Proteins of normal mammary stroma microdissected from formalin-fixed canine mammary carcinoma specimens

Normal mammary connective tissue was cut by laser-capture microdissection from formalin-fixed, paraffin-embedded specimens of spontaneous simple mammary carcinoma in dogs. It was taken away from the tumour to serve as a matched reference for cancer-associated stroma. Proteins from such small, fixed samples were digested and measured by label-free mass spectrometry, which mainly captures the more abundant proteins.

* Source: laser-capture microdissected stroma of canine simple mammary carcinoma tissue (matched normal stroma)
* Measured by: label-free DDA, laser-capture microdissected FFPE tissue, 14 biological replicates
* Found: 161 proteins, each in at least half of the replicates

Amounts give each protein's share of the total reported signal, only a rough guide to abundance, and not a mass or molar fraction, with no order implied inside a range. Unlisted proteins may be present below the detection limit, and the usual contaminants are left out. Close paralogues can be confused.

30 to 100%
{"symbol": "COL1A1", "protein_name": "Collagen alpha-1(I) chain"}

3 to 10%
{"gene_name": "ACTB", "protein_name": "Actin, cytoplasmic 1"}
{"gene_name": "ALB", "protein_name": "Serum albumin"}
{"gene_name": "APOA1", "protein_name": "Apolipoprotein A-I"}
{"gene_name": "COL1A2", "protein_name": "Collagen alpha-2(I) chain"}
{"gene_name": "HBA", "protein_name": "Hemoglobin subunit alpha"}

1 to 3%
{"gene": "COL6A3", "description": "Collagen type VI alpha 3 chain"}
{"gene": "HBB", "description": "Hemoglobin subunit beta"}
{"gene": "LOC608238", "description": "Uncharacterized protein"}
{"gene": "LUM", "description": "Lumican"}
{"gene": "OGN", "description": "Osteoglycin"}
{"gene": "VIM", "description": "Vimentin"}

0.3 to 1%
{"gene": "ASPN", "protein": "Asporin"}
{"gene": "COL3A1", "protein": "Collagen type III alpha 1 chain"}
{"gene": "COL6A1", "protein": "Collagen type VI alpha 1 chain"}
{"gene": "COL6A2", "protein": "Collagen type VI alpha 2 chain"}
{"gene": "DCN", "protein": "Decorin"}
{"gene": "HP", "protein": "Haptoglobin"}
{"gene": "HSPB1", "protein": "Heat shock protein beta-1"}
{"gene": "IGHM", "protein": "Immunoglobulin heavy constant mu"}
{"gene": "LGALS1", "protein": "Galectin"}
{"gene": "LOC477072", "protein": "Uncharacterized protein"}
{"gene": "LOC483167", "protein": "Histone H4"}
{"gene": "LOC610636", "protein": "Tubulin alpha chain"}
{"gene": "TTR", "protein": "Transthyretin"}
{"gene": "UBA52", "protein": "Ubiquitin-ribosomal protein eL40 fusion protein"}

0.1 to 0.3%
{"gene_name": "A1BG", "protein_name": "Alpha-1-B glycoprotein"}
{"gene_name": "AHNAK", "protein_name": "AHNAK nucleoprotein"}
{"gene_name": "ANXA1", "protein_name": "Annexin"}
{"gene_name": "ANXA2", "protein_name": "Annexin A2"}
{"gene_name": "ANXA5", "protein_name": "Annexin"}
{"gene_name": "ATP5F1A", "protein_name": "ATP synthase subunit alpha"}
{"gene_name": "ATP5F1B", "protein_name": "ATP synthase subunit beta"}
{"gene_name": "BGN", "protein_name": "Biglycan"}
{"gene_name": "C3", "protein_name": "Complement C3"}
{"gene_name": "CALM1", "protein_name": "Uncharacterized protein"}
{"gene_name": "ENO1", "protein_name": "Enolase 1"}
{"gene_name": "F1PK62", "protein_name": "Peptidyl-prolyl cis-trans isomerase"}
{"gene_name": "FGA", "protein_name": "Fibrinogen alpha chain"}
{"gene_name": "FGG", "protein_name": "Fibrinogen gamma chain"}
{"gene_name": "FTL", "protein_name": "Ferritin light chain"}
{"gene_name": "GAPDH", "protein_name": "Glyceraldehyde-3-phosphate dehydrogenase"}
{"gene_name": "GC", "protein_name": "GC, vitamin D binding protein"}
{"gene_name": "GSN", "protein_name": "Gelsolin"}
{"gene_name": "HIST2H2AC", "protein_name": "Histone H2A"}
{"gene_name": "HIST3H2BB", "protein_name": "Histone H2B"}
{"gene_name": "HNRNPA2B1", "protein_name": "Heterogeneous nuclear ribonucleoprotein A2/B1"}
{"gene_name": "HSPA8", "protein_name": "Uncharacterized protein"}
{"gene_name": "KRT19", "protein_name": "Keratin 19"}
{"gene_name": "LMNA", "protein_name": "Lamin A/C"}
{"gene_name": "LOC481722", "protein_name": "Uncharacterized protein"}
{"gene_name": "MYL12B", "protein_name": "Myosin light chain 12B"}
{"gene_name": "PEBP1", "protein_name": "Phosphatidylethanolamine-binding protein 1"}
{"gene_name": "PRDX1", "protein_name": ""}
{"gene_name": "PRELP", "protein_name": "Proline and arginine rich end leucine rich repeat protein"}
{"gene_name": "S100A11", "protein_name": "Protein S100"}
{"gene_name": "S100A4", "protein_name": "Protein S100-A4"}
{"gene_name": "SERPINA1", "protein_name": "Serpin family A member 1"}
{"gene_name": "SERPINC1", "protein_name": "Serpin family C member 1"}
{"gene_name": "TAGLN", "protein_name": "Transgelin"}
{"gene_name": "TAGLN2", "protein_name": "Transgelin"}
{"gene_name": "TPI1", "protein_name": "Triosephosphate isomerase"}
{"gene_name": "TUBB4B", "protein_name": "Tubulin beta chain"}
{"gene_name": "YWHAZ", "protein_name": "Uncharacterized protein"}

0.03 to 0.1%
{"symbol": "ACTN1", "description": "Actinin alpha 1"}
{"symbol": "ACTN4", "description": "Actinin alpha 4"}
{"symbol": "ALDOA", "description": "Fructose-bisphosphate aldolase"}
{"symbol": "APOA4", "description": "Apolipoprotein A-IV"}
{"symbol": "ATP1A1", "description": "Sodium/potassium-transporting ATPase subunit alpha-1"}
{"symbol": "CAPG", "description": "Capping actin protein, gelsolin like"}
{"symbol": "CFL1", "description": "Cofilin 1"}
{"symbol": "CKB", "description": "Creatine kinase B-type"}
{"symbol": "CLTC", "description": "Clathrin heavy chain"}
{"symbol": "CLU", "description": "Clusterin"}
{"symbol": "COL14A1", "description": "Collagen type XIV alpha 1 chain"}
{"symbol": "CSRP1", "description": "Cysteine and glycine rich protein 1"}
{"symbol": "CSTB", "description": "Cystatin B"}
{"symbol": "DPYSL2", "description": "Dihydropyrimidinase like 2"}
{"symbol": "DSP", "description": "Desmoplakin"}
{"symbol": "EMILIN1", "description": "Elastin microfibril interfacer 1"}
{"symbol": "F13A1", "description": "Coagulation factor XIII A chain"}
{"symbol": "F2Z4P4", "description": "Elongation factor 1-alpha"}
{"symbol": "FABP4", "description": "Uncharacterized protein"}
{"symbol": "FBN1", "description": "Fibrillin 1"}
{"symbol": "FETUB", "description": "Fetuin B"}
{"symbol": "FGB", "description": "Fibrinogen beta chain"}
{"symbol": "FLNA", "description": "Filamin A"}
{"symbol": "FN1", "description": "Fibronectin"}
{"symbol": "HNRNPK", "description": "Heterogeneous nuclear ribonucleoprotein K"}
{"symbol": "HPX", "description": "Hemopexin"}
{"symbol": "HSP90AB1", "description": "Uncharacterized protein"}
{"symbol": "HSP90B1", "description": "Endoplasmin"}
{"symbol": "HSPA1", "description": "Heat shock 70 kDa protein 1"}
{"symbol": "HSPA5", "description": "Heat shock protein family A (Hsp70) member 5"}
{"symbol": "HSPB6", "description": "Heat shock protein family B (small) member 6"}
{"symbol": "LDHA", "description": "L-lactate dehydrogenase"}
{"symbol": "LGALS3", "description": "Galectin-3"}
{"symbol": "LGALS7", "description": "Galectin"}
{"symbol": "LOC100685620", "description": "Alpha-1-acid glycoprotein"}
{"symbol": "LOC480110", "description": "Histone H3"}
{"symbol": "LTF", "description": "Uncharacterized protein"}
{"symbol": "MSN", "description": "Moesin"}
{"symbol": "PDIA3", "description": "Protein disulfide-isomerase"}
{"symbol": "PFN1", "description": ""}
{"symbol": "PGK1", "description": "Phosphoglycerate kinase"}
{"symbol": "PKM", "description": "Pyruvate kinase"}
{"symbol": "PLEC", "description": "Plectin"}
{"symbol": "PRDX3", "description": "Uncharacterized protein"}
{"symbol": "PRDX6", "description": "Peroxiredoxin 6"}
{"symbol": "SERPINF1", "description": "Serpin family F member 1"}
{"symbol": "SPTAN1", "description": "Spectrin alpha, non-erythrocytic 1"}
{"symbol": "TGFBI", "description": "Transforming growth factor beta induced"}
{"symbol": "TKT", "description": "Transketolase"}
{"symbol": "TNXB", "description": "Tenascin XB"}
{"symbol": "TUBB", "description": "Tubulin beta chain"}

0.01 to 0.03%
{"gene": "AGT", "protein": "Angiotensinogen"}
{"gene": "ANXA6", "protein": "Annexin"}
{"gene": "CALD1", "protein": "Caldesmon 1"}
{"gene": "CAPZB", "protein": "F-actin-capping protein subunit beta"}
{"gene": "CAV1", "protein": "Caveolin-1"}
{"gene": "CAVIN1", "protein": "Caveolae associated protein 1"}
{"gene": "COL12A1", "protein": "Collagen type XII alpha 1 chain"}
{"gene": "CRABP2", "protein": "Cellular retinoic acid binding protein 2"}
{"gene": "DES", "protein": "Desmin"}
{"gene": "EEF2", "protein": "Eukaryotic translation elongation factor 2"}
{"gene": "EIF4A1", "protein": "Uncharacterized protein"}
{"gene": "FBLN1", "protein": "Fibulin-1"}
{"gene": "FBLN2", "protein": "Fibulin 2"}
{"gene": "FBLN5", "protein": "Fibulin 5"}
{"gene": "FMOD", "protein": "Fibromodulin"}
{"gene": "GNAI2", "protein": "Guanine nucleotide-binding protein G(i) subunit alpha-2"}
{"gene": "GNB1", "protein": "Guanine nucleotide-binding protein G(I)/G(S)/G(T) subunit beta-1"}
{"gene": "GPX3", "protein": "Glutathione peroxidase"}
{"gene": "GSTP1", "protein": "Uncharacterized protein"}
{"gene": "HIST1H1C", "protein": "Uncharacterized protein"}
{"gene": "ITIH4", "protein": "Inter-alpha-trypsin inhibitor heavy chain family member 4"}
{"gene": "J9P9V0", "protein": "Uncharacterized protein"}
{"gene": "LAMC1", "protein": "Laminin subunit gamma 1"}
{"gene": "LASP1", "protein": "LIM and SH3 protein 1"}
{"gene": "LCP1", "protein": "Lymphocyte cytosolic protein 1"}
{"gene": "MYH9", "protein": "Myosin-9"}
{"gene": "NCL", "protein": "Nucleolin"}
{"gene": "OLFML1", "protein": "Olfactomedin like 1"}
{"gene": "P4HB", "protein": "Protein disulfide-isomerase"}
{"gene": "PDIA6", "protein": "Uncharacterized protein"}
{"gene": "PNP", "protein": "Purine nucleoside phosphorylase"}
{"gene": "POSTN", "protein": "Periostin"}
{"gene": "PPIB", "protein": "Peptidyl-prolyl cis-trans isomerase"}
{"gene": "SERPINH1", "protein": "Serpin family H member 1"}
{"gene": "THBS1", "protein": "Thrombospondin 1"}
{"gene": "VCL", "protein": "Vinculin"}
{"gene": "VDAC1", "protein": "Voltage dependent anion channel 1"}

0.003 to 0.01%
{"symbol": "ALDH9A1", "protein": "Aldehyde dehydrogenase 9 family member A1"}
{"symbol": "COL5A1", "protein": "Collagen type V alpha 1 chain"}
{"symbol": "F2", "protein": "Coagulation factor II, thrombin"}
{"symbol": "PPL", "protein": "Periplakin"}
{"symbol": "SPTBN1", "protein": "Spectrin beta chain"}
{"symbol": "TPM4", "protein": "Tropomyosin 4"}
{"symbol": "TUBA4A", "protein": "Tubulin alpha chain"}
{"symbol": "VCP", "protein": "Valosin containing protein"}
{"symbol": "WDR1", "protein": "WD repeat domain 1"}

Type I collagen dominates, followed by other matrix components such as type VI collagen and the small leucine-rich proteoglycans lumican, osteoglycin, decorin and asporin, which is typical of fibrous connective tissue. Serum albumin, apolipoprotein A-I, haemoglobin, haptoglobin and fibrinogen rank high, so blood and plasma held in the vascularised stroma make up part of the signal. The low-level keratin 19 probably comes from neighbouring ductal epithelium.